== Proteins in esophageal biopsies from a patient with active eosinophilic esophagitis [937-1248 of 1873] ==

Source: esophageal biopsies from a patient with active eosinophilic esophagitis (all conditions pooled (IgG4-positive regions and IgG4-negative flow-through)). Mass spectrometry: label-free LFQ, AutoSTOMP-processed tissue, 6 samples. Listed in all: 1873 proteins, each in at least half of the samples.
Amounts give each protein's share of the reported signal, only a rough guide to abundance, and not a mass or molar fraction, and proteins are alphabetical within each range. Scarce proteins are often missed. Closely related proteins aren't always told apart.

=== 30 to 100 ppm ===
AARS1 (Alanine--tRNA ligase, cytoplasmic) [P49588]; ABCE1 (ATP-binding cassette sub-family E member 1) [P61221]; ABHD14B (Putative protein-lysine deacylase ABHD14B) [Q96IU4]; ACACA (Acetyl-CoA carboxylase 1) [Q13085]; ACSL1 (Long-chain-fatty-acid--CoA ligase 1) [P33121]; ACSS2 (Acetyl-coenzyme A synthetase, cytoplasmic) [Q9NR19]; ADD1 (Alpha-adducin) [P35611]; ADD3 (Gamma-adducin) [Q9UEY8]; ADPGK (ADP-dependent glucokinase) [Q9BRR6]; AHCYL1/AHCYL2 (S-adenosylhomocysteine hydrolase-like protein 1) [O43865]; AHSA1 (Activator of 90 kDa heat shock protein ATPase homolog 1) [O95433]; AKR1C2 (Aldo-keto reductase family 1 member C2) [P52895]; AKR7A2 (Aflatoxin B1 aldehyde reductase member 2) [O43488]; AKT1 (RAC-alpha serine/threonine-protein kinase) [P31749]; ALDH3A1 (Aldehyde dehydrogenase, dimeric NADP-preferring) [P30838]; ALDH9A1 (4-trimethylaminobutyraldehyde dehydrogenase) [P49189]; ANP32E (Acidic leucine-rich nuclear phosphoprotein 32 family member E) [Q9BTT0]; ANXA7 (Annexin A7) [P20073].
ANXA8L1/ANXA8 (Annexin A8-like protein 1) [Q5VT79]; AP1M1 (AP-1 complex subunit mu-1) [Q9BXS5]; AP1M2 (AP-1 complex subunit mu-2) [Q9Y6Q5]; AP3B1 (AP-3 complex subunit beta-1) [O00203]; AP3M1 (AP-3 complex subunit mu-1) [Q9Y2T2]; APEH (Acylamino-acid-releasing enzyme) [P13798]; ARCN1 (Coatomer subunit delta) [P48444]; ARPC1A (Actin-related protein 2/3 complex subunit 1A) [Q92747]; ARPC1B (Actin-related protein 2/3 complex subunit 1B) [O15143]; ASCC3 (Activating signal cointegrator 1 complex subunit 3) [Q8N3C0]; ATAD3A/ATAD3C (ATPase family AAA domain-containing protein 3A) [Q9NVI7]; ATP1B1 (Sodium/potassium-transporting ATPase subunit beta-1) [P05026]; ATP2B1 (Plasma membrane calcium-transporting ATPase 1) [P20020]; ATP6V0A1 (V-type proton ATPase 116 kDa subunit a 1) [Q93050]; ATP6V1H (V-type proton ATPase subunit H) [Q9UI12]; B2M (Beta-2-microglobulin) [P61769]; BAG3 (BAG family molecular chaperone regulator 3) [O95817]; BAG6 (Large proline-rich protein BAG6) [P46379].
BAIAP2 (BAR/IMD domain-containing adapter protein 2) [Q9UQB8]; BCL2L13 (Bcl-2-like protein 13) [Q9BXK5]; BDH1 (D-beta-hydroxybutyrate dehydrogenase, mitochondrial) [Q02338]; BPTF (Nucleosome-remodeling factor subunit BPTF) [Q12830]; CA12 (Carbonic anhydrase 12) [O43570]; CAB39 (Calcium-binding protein 39) [Q9Y376]; CACYBP (Calcyclin-binding protein) [Q9HB71]; CALM3/CALM2/CALM1 (Calmodulin-3) [P0DP25]; CALU (Calumenin) [O43852]; CAST (Calpastatin) [P20810]; CCT6A (T-complex protein 1 subunit zeta) [P40227]; CD151 (CD151 antigen) [P48509]; CD55 (Complement decay-accelerating factor) [P08174]; CD82 (CD82 antigen) [P27701]; CERS2 (Ceramide synthase 2) [Q96G23]; CLINT1 (Clathrin interactor 1) [Q14677]; CLPTM1 (Putative lipid scramblase CLPTM1) [O96005]; CLPTM1L (Lipid scramblase CLPTM1L) [Q96KA5].
CNTNAP1 (Contactin-associated protein 1) [P78357]; COG3 (Conserved oligomeric Golgi complex subunit 3) [Q96JB2]; COL4A2 (Collagen alpha-2(IV) chain) [P08572]; COPS2 (COP9 signalosome complex subunit 2) [P61201]; CPT2 (Carnitine O-palmitoyltransferase 2, mitochondrial) [P23786]; CSRP1 (Cysteine and glycine-rich protein 1) [P21291]; CTSA (Lysosomal protective protein) [P10619]; CTSK (Cathepsin K) [P43235]; CUL4A (Cullin-4A) [Q13619]; CUL4B (Cullin-4B) [Q13620]; DCN (Decorin) [P07585]; DCTN1 (Dynactin subunit 1) [Q14203]; DDX6 (Probable ATP-dependent RNA helicase DDX6) [P26196]; DECR1 (2,4-dienoyl-CoA reductase [(3E)-enoyl-CoA-producing], mitochondrial) [Q16698]; DERL1 (Derlin-1) [Q9BUN8]; DGKA (Diacylglycerol kinase alpha) [P23743]; DHCR7 (7-dehydrocholesterol reductase) [Q9UBM7]; DNAJA1 (DnaJ homolog subfamily A member 1) [P31689].
DNAJB1 (DnaJ homolog subfamily B member 1) [P25685]; DNAJC10 (DnaJ homolog subfamily C member 10) [Q8IXB1]; DNAJC13 (DnaJ homolog subfamily C member 13) [O75165]; DNAJC5 (DnaJ homolog subfamily C member 5) [Q9H3Z4]; DNM1L (Dynamin-1-like protein) [O00429]; DPYSL2 (Dihydropyrimidinase-related protein 2) [Q16555]; DRG1 (Developmentally-regulated GTP-binding protein 1) [Q9Y295]; DSTN (Destrin) [P60981]; ECI2 (Enoyl-CoA delta isomerase 2) [O75521]; EEF1D (Elongation factor 1-delta) [P29692]; EHD3 (EH domain-containing protein 3) [Q9NZN3]; EIF3H (Eukaryotic translation initiation factor 3 subunit H) [O15372]; EIF4A3 (Eukaryotic initiation factor 4A-III) [P38919]; EIF4G3 (Eukaryotic translation initiation factor 4 gamma 3) [O43432]; EIF6 (Eukaryotic translation initiation factor 6) [P56537]; EMD (Emerin) [P50402]; ENDOD1 (Endonuclease domain-containing 1 protein) [O94919]; ENO2 (Gamma-enolase) [P09104].
EPB41L1 (Band 4.1-like protein 1) [Q9H4G0]; EPG5 (Ectopic P granules protein 5 homolog) [Q9HCE0]; ERGIC1 (Endoplasmic reticulum-Golgi intermediate compartment protein 1) [Q969X5]; FADS1 (Acyl-CoA (8-3)-desaturase) [O60427]; FAM162A (Protein FAM162A) [Q96A26]; FHIP2A (FHF complex subunit HOOK interacting protein 2A) [Q5W0V3]; FIS1 (Mitochondrial fission 1 protein) [Q9Y3D6]; FLII (Protein flightless-1 homolog) [Q13045]; FLOT1 (Flotillin-1) [O75955]; FNTA (Protein farnesyltransferase/geranylgeranyltransferase type-1 subunit alpha) [P49354]; FUT3/FUT6/FUT5 (3-galactosyl-N-acetylglucosaminide 4-alpha-L-fucosyltransferase FUT3) [P21217]; GARS1 (Glycine--tRNA ligase) [P41250]; GART (Trifunctional purine biosynthetic protein adenosine-3) [P22102]; GDI1 (Rab GDP dissociation inhibitor alpha) [P31150]; GET3 (ATPase GET3) [O43681]; GHITM (Growth hormone-inducible transmembrane protein) [Q9H3K2]; GLB1 (Beta-galactosidase) [P16278]; GLMP (Glycosylated lysosomal membrane protein) [Q8WWB7].
GNS (N-acetylglucosamine-6-sulfatase) [P15586]; GPS1 (COP9 signalosome complex subunit 1) [Q13098]; GPX1 (Glutathione peroxidase 1) [P07203]; GSR (Glutathione reductase, mitochondrial) [P00390]; GSTM3 (Glutathione S-transferase Mu 3) [P21266]; H1-5 (Histone H1.5) [P16401]; HARS1 (Histidine--tRNA ligase, cytoplasmic) [P12081]; HGS (Hepatocyte growth factor-regulated tyrosine kinase substrate) [O14964]; HK2 (Hexokinase-2) [P52789]; HMGB1/HMGB1P1 (High mobility group protein B1) [P09429]; HMGCL (Hydroxymethylglutaryl-CoA lyase, mitochondrial) [P35914]; HNRNPUL1 (Heterogeneous nuclear ribonucleoprotein U-like protein 1) [Q9BUJ2]; HSD17B10 (3-hydroxyacyl-CoA dehydrogenase type-2) [Q99714]; HSPB8 (Heat shock protein beta-8) [Q9UJY1]; HYDIN (Hydrocephalus-inducing protein homolog) [Q4G0P3]; IDE (Insulin-degrading enzyme) [P14735]; IDH3G (Isocitrate dehydrogenase [NAD] subunit gamma, mitochondrial) [P51553]; IFIT5 (Interferon-induced protein with tetratricopeptide repeats 5) [Q13325].
IMPDH2 (Inosine-5'-monophosphate dehydrogenase 2) [P12268]; IPO9 (Importin-9) [Q96P70]; ITGA6 (Integrin alpha-6) [P23229]; ITGAV (Integrin alpha-V) [P06756]; ITPR2 (Inositol 1,4,5-trisphosphate-gated calcium channel ITPR2) [Q14571]; KARS1 (Lysine--tRNA ligase) [Q15046]; KDSR (3-ketodihydrosphingosine reductase) [Q06136]; KLK13 (Kallikrein-13) [Q9UKR3]; KPNA3 (Importin subunit alpha-4) [O00505]; KRAS (GTPase KRas) [P01116]; KRT75 (Keratin, type II cytoskeletal 75) [O95678]; KRT84 (Keratin, type II cuticular Hb4) [Q9NSB2]; KTN1 (Kinectin) [Q86UP2]; LAMC1 (Laminin subunit gamma-1) [P11047]; LAP3 (Cytosol aminopeptidase) [P28838]; LCORL (Putative uncharacterized protein ENSP00000382790) [A8MVM7]; LPCAT3 (Lysophospholipid acyltransferase 5) [Q6P1A2]; LRRC15 (Leucine-rich repeat-containing protein 15) [Q8TF66].
M6PR (Cation-dependent mannose-6-phosphate receptor) [P20645]; MAGT1 (Dolichyl-diphosphooligosaccharide--protein glycosyltransferase subunit MAGT1) [Q9H0U3]; MAN1B1 (Endoplasmic reticulum mannosyl-oligosaccharide 1,2-alpha-mannosidase) [Q9UKM7]; MAOB (Amine oxidase [flavin-containing] B) [P27338]; MARS1 (Methionine--tRNA ligase, cytoplasmic) [P56192]; MCU (Calcium uniporter protein, mitochondrial) [Q8NE86]; MLF2 (Myeloid leukemia factor 2) [Q15773]; MSMO1 (Methylsterol monooxygenase 1) [Q15800]; MT-ND4 (NADH-ubiquinone oxidoreductase chain 4) [P03905]; MUC21 (Mucin-21) [Q5SSG8]; MYH10 (Myosin-10) [P35580]; MYO5B (Unconventional myosin-Vb) [Q9ULV0]; NARS2 (Asparaginyl-tRNA synthetase) [Q96I59]; NBEAL2 (Neurobeachin-like protein 2) [Q6ZNJ1]; NCEH1 (Neutral cholesterol ester hydrolase 1) [Q6PIU2]; NCOA4 (Nuclear receptor coactivator 4) [Q13772]; NDUFB7 (NADH dehydrogenase [ubiquinone] 1 beta subcomplex subunit 7) [P17568]; NDUFB9 (NADH dehydrogenase [ubiquinone] 1 beta subcomplex subunit 9) [Q9Y6M9].
NDUFS8 (NADH dehydrogenase [ubiquinone] iron-sulfur protein 8, mitochondrial) [O00217]; NECTIN4 (Nectin-4) [Q96NY8]; NIPSNAP1 (Protein NipSnap homolog 1) [Q9BPW8]; NMT1 (Glycylpeptide N-tetradecanoyltransferase 1) [P30419]; NRBP1 (Nuclear receptor-binding protein) [Q9UHY1]; NSF (Vesicle-fusing ATPase) [P46459]; NUDT5 (ADP-sugar pyrophosphatase) [Q9UKK9]; NXN (Nucleoredoxin) [Q6DKJ4]; OPA1 (Dynamin-like GTPase OPA1, mitochondrial) [O60313]; OSBPL3 (Oxysterol-binding protein-related protein 3) [Q9H4L5]; OSTF1 (Osteoclast-stimulating factor 1) [Q92882]; OXSR1 (Serine/threonine-protein kinase OSR1) [O95747]; PADI1 (Protein-arginine deiminase type-1) [Q9ULC6]; PARK7 (Parkinson disease protein 7) [Q99497]; PARP4 (Protein mono-ADP-ribosyltransferase PARP4) [Q9UKK3]; PARVA (Alpha-parvin) [Q9NVD7]; PCM1 (Pericentriolar material 1 protein) [Q15154]; PCYT2 (Ethanolamine-phosphate cytidylyltransferase) [Q99447].
PDCD4 (Programmed cell death protein 4) [Q53EL6]; PDCD6 (Programmed cell death protein 6) [O75340]; PDXK (Pyridoxal kinase) [O00764]; PI3 (Elafin) [P19957]; PICALM (Phosphatidylinositol-binding clathrin assembly protein) [Q13492]; PIGS (GPI-anchor transamidase component PIGS) [Q96S52]; PLD1 (Phospholipase D1) [Q13393]; PLOD1 (Procollagen-lysine,2-oxoglutarate 5-dioxygenase 1) [Q02809]; PNP (Purine nucleoside phosphorylase) [P00491]; POFUT2 (GDP-fucose protein O-fucosyltransferase 2) [Q9Y2G5]; PPA2 (Inorganic pyrophosphatase 2, mitochondrial) [Q9H2U2]; PPIC (Peptidyl-prolyl cis-trans isomerase C) [P45877]; PPP1CC (Serine/threonine-protein phosphatase PP1-gamma catalytic subunit) [P36873]; PPP2CA/PPP2CB (Serine/threonine-protein phosphatase 2A catalytic subunit alpha isoform) [P67775]; PPP2R2A/PPP2R2D (Serine/threonine-protein phosphatase 2A 55 kDa regulatory subunit B alpha isoform) [P63151]; PPP2R5C (Serine/threonine-protein phosphatase 2A 56 kDa regulatory subunit gamma isoform) [Q13362]; PPP6R3 (Serine/threonine-protein phosphatase 6 regulatory subunit 3) [Q5H9R7]; PREP (Prolyl endopeptidase) [P48147].
PRKCSH (Glucosidase 2 subunit beta) [P14314]; PRMT1 (Protein arginine N-methyltransferase 1) [Q99873]; PRMT5 (Protein arginine N-methyltransferase 5) [O14744]; PROCR (Endothelial protein C receptor) [Q9UNN8]; PSMA3 (Proteasome subunit alpha type-3) [P25788]; PSMC1 (26S proteasome regulatory subunit 4) [P62191]; PSMC5 (26S proteasome regulatory subunit 8) [P62195]; PSMD14 (26S proteasome non-ATPase regulatory subunit 14) [O00487]; PSMD8 (26S proteasome non-ATPase regulatory subunit 8) [P48556]; PTGES2 (Prostaglandin E synthase 2) [Q9H7Z7]; PTGIS (Prostacyclin synthase) [Q16647]; PTGR1 (Prostaglandin reductase 1) [Q14914]; PTTG1IP (Pituitary tumor-transforming gene 1 protein-interacting protein) [P53801]; PURA (Transcriptional activator protein Pur-alpha) [Q00577]; QPRT (Nicotinate-nucleotide pyrophosphorylase [carboxylating]) [Q15274]; RAB1A (Ras-related protein Rab-1A) [P62820]; RAB21 (Ras-related protein Rab-21) [Q9UL25]; RAB3GAP2 (Rab3 GTPase-activating protein non-catalytic subunit) [Q9H2M9].
RAD23B (UV excision repair protein RAD23 homolog B) [P54727]; RAP2B/RAP2A (Ras-related protein Rap-2b) [P61225]; RCN1 (Reticulocalbin-1) [Q15293]; RDH11 (Retinol dehydrogenase 11) [Q8TC12]; RDH12 (Retinol dehydrogenase 12) [Q96NR8]; RECQL (ATP-dependent DNA helicase Q1) [P46063]; REEP5 (Receptor expression-enhancing protein 5) [Q00765]; REFSEQ:XP_986630; RO60 (RNA-binding protein RO60) [P10155]; RPL22 (Large ribosomal subunit protein eL22) [P35268]; RPL28 (Large ribosomal subunit protein eL28) [P46779]; RPL31 (Large ribosomal subunit protein eL31) [P62899]; RPS12 (Small ribosomal subunit protein eS12) [P25398]; RPS24 (Small ribosomal subunit protein eS24) [P62847]; RPS25 (Small ribosomal subunit protein eS25) [P62851]; RPS4Y1 (Small ribosomal subunit protein eS4, Y isoform 1) [P22090]; RRAGA/RRAGB (Ras-related GTP-binding protein A) [Q7L523]; RRAS (Ras-related protein R-Ras) [P10301].
RTCB (RNA-splicing ligase RtcB homolog) [Q9Y3I0]; S100A14 (Protein S100-A14) [Q9HCY8]; SACM1L (Phosphatidylinositol-3-phosphatase SAC1) [Q9NTJ5]; SAMM50 (Sorting and assembly machinery component 50 homolog) [Q9Y512]; SCAMP3 (Secretory carrier-associated membrane protein 3) [O14828]; SCAMP4 (Secretory carrier-associated membrane protein 4) [Q969E2]; SDHB (Succinate dehydrogenase [ubiquinone] iron-sulfur subunit, mitochondrial) [P21912]; SEC11A (Signal peptidase complex catalytic subunit SEC11A) [P67812]; SEC16A (Protein transport protein Sec16A) [O15027]; SEC22B (Vesicle-trafficking protein SEC22b) [O75396]; SEC24C (Protein transport protein Sec24C) [P53992]; SEC63 (Translocation protein SEC63 homolog) [Q9UGP8]; SELENOI (Ethanolaminephosphotransferase 1) [Q9C0D9]; SEPTIN9 (Septin-9) [Q9UHD8]; SGPL1 (Sphingosine-1-phosphate lyase 1) [O95470]; SLC12A6 (Solute carrier family 12 member 6) [Q9UHW9]; SLC25A10 (Mitochondrial dicarboxylate carrier) [Q9UBX3]; SLC25A12 (Electrogenic aspartate/glutamate antiporter SLC25A12, mitochondrial) [O75746].
SLC25A13 (Electrogenic aspartate/glutamate antiporter SLC25A13, mitochondrial) [Q9UJS0]; SLC25A24 (Mitochondrial adenyl nucleotide antiporter SLC25A24) [Q6NUK1]; SLC29A1 (Equilibrative nucleoside transporter 1) [Q99808]; SLC35F6 (Solute carrier family 35 member F6) [Q8N357]; SLK (STE20-like serine/threonine-protein kinase) [Q9H2G2]; SOAT1 (Sterol O-acyltransferase 1) [P35610]; SORT1 (Sortilin) [Q99523]; SPCS3 (Signal peptidase complex subunit 3) [P61009]; SPPL2A (Signal peptide peptidase-like 2A) [Q8TCT8]; SPTLC1 (Serine palmitoyltransferase 1) [O15269]; SPTLC2 (Serine palmitoyltransferase 2) [O15270]; SRP68 (Signal recognition particle subunit SRP68) [Q9UHB9]; SRP72 (Signal recognition particle subunit SRP72) [O76094]; SRPRA (Signal recognition particle receptor subunit alpha) [P08240]; SSR4 (Translocon-associated protein subunit delta) [P51571]; STING1 (Stimulator of interferon genes protein) [Q86WV6]; STRN (Striatin) [O43815]; STX4 (Syntaxin-4) [Q12846].
SULT2B1 (Sulfotransferase 2B1) [O00204]; SUN1 (SUN domain-containing protein 1) [O94901]; SUPT16H (FACT complex subunit SPT16) [Q9Y5B9]; SWAP70 (Switch-associated protein 70) [Q9UH65]; SYNE2 (Nesprin-2) [Q8WXH0]; TAF15 (TATA-binding protein-associated factor 2N) [Q92804]; TBC1D23 (TBC1 domain family member 23) [Q9NUY8]; TCP1 (T-complex protein 1 subunit alpha) [P17987]; TIMM50 (Mitochondrial import inner membrane translocase subunit TIM50) [Q3ZCQ8]; TM9SF1 (Transmembrane 9 superfamily member 1) [O15321]; TMED3 (Transmembrane emp24 domain-containing protein 3) [Q9Y3Q3]; TMEM205 (Transmembrane protein 205) [Q6UW68]; TMEM214 (Transmembrane protein 214) [Q6NUQ4]; TMEM40 (Transmembrane protein 40) [Q8WWA1]; TMTC3 (Protein O-mannosyl-transferase TMTC3) [Q6ZXV5]; TMX2 (Thioredoxin-related transmembrane protein 2) [Q9Y320]; TOLLIP (Toll-interacting protein) [Q9H0E2]; TOM1 (Target of Myb1 membrane trafficking protein) [O60784].
TOMM70 (Mitochondrial import receptor subunit TOM70) [O94826]; TOP2B (DNA topoisomerase 2-beta) [Q02880]; TPM3 (Tropomyosin alpha-3 chain) [A0A087WWU8]; TPP2 (Tripeptidyl-peptidase 2) [P29144]; TPRG1L (Tumor protein p63-regulated gene 1-like protein) [Q5T0D9]; TRAM1 (Translocating chain-associated membrane protein 1) [Q15629]; TRIM25 (E3 ubiquitin/ISG15 ligase TRIM25) [Q14258]; TTLL12 (Tubulin--tyrosine ligase-like protein 12) [Q14166]; TUBB2B/TUBB2A (Tubulin beta-2B chain) [Q9BVA1]; TXNL1 (Thioredoxin-like protein 1) [O43396]; UBA6 (Ubiquitin-like modifier-activating enzyme 6) [A0AVT1]; UBE2N/UBE2NL (Ubiquitin-conjugating enzyme E2 N) [P61088]; UBR4 (E3 ubiquitin-protein ligase UBR4) [Q5T4S7]; UCHL1 (Ubiquitin carboxyl-terminal hydrolase isozyme L1) [P09936]; UNC45A (Protein unc-45 homolog A) [Q9H3U1]; UPF1 (Regulator of nonsense transcripts 1) [Q92900]; UROD (Uroporphyrinogen decarboxylase) [P06132]; VPS18 (Vacuolar protein sorting-associated protein 18 homolog) [Q9P253].
VPS26A (Vacuolar protein sorting-associated protein 26A) [O75436]; VPS45 (Vacuolar protein sorting-associated protein 45) [Q9NRW7]; WBP2 (WW domain-binding protein 2) [Q969T9]; YWHAG (14-3-3 protein gamma) [P61981]; YWHAH (14-3-3 protein eta) [Q04917]; ZW10 (Centromere/kinetochore protein zw10 homolog) [O43264].